**ZMO0286 (26 kDa periplasmic immunogenic protein) in Zymomonas mobilis**

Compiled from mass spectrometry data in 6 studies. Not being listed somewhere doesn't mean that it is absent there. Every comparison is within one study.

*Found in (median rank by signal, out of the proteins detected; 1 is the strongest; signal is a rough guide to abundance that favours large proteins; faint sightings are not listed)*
cultured cells: #440 of 1500 (6 studies, 250 to 800)

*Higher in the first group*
oxygen exposure for 15 min vs anaerobic time zero, in Zymomonas mobilis ZM4 cultures in minimal glucose medium: 1.5× (n=3)
oxygen exposure for 30 min vs anaerobic time zero, in Zymomonas mobilis ZM4 cultures in minimal glucose medium: 1.7× (n=3)
oxygen exposure for 60 min vs anaerobic time zero, in Zymomonas mobilis ZM4 cultures in minimal glucose medium: 1.7× (n=3)
oxygen exposure for 120 min vs anaerobic time zero, in Zymomonas mobilis ZM4 cultures in minimal glucose medium: 1.6× (n=3)
cellobiose-adapted growth vs glucose growth, in cell pellets of Zymomonas mobilis ZM4 expressing Caulobacter crescentus glycosyl hydrolase GH3: 2.2× (n=3)
sucrose-adapted growth vs glucose growth, in cell pellets of Zymomonas mobilis ZM4 expressing Caulobacter crescentus glycosyl hydrolase GH3: 1.8× (n=3)
aerobic vs anaerobic growth, rich medium, growth phase, in Zymomonas mobilis ZM4 cells grown in rich medium with glucose: 3.4× (n=3)
aerobic vs anaerobic growth, rich medium, stationary phase, in Zymomonas mobilis ZM4 cells grown in rich medium with glucose: 2.7× (n=3)
6 h vs first sample during ammonium-limited shift to N2 fixation, in anaerobic minimal-medium cultures of Zymomonas mobilis ZM4 grown on glucose: 3.5× (n=3)

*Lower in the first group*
minimal vs rich medium, anaerobic, stationary phase, in Zymomonas mobilis ZM4 cells grown in minimal medium with glucose vs Zymomonas mobilis ZM4 cells grown in rich medium with glucose: 2.7× (n=3)
25% hydrolysate vs minimal medium, in Zymomonas mobilis ZM4 cultures grown anaerobically: 2.1× (n=3)
50% hydrolysate vs minimal medium, in Zymomonas mobilis ZM4 cultures grown anaerobically: 2× (n=3)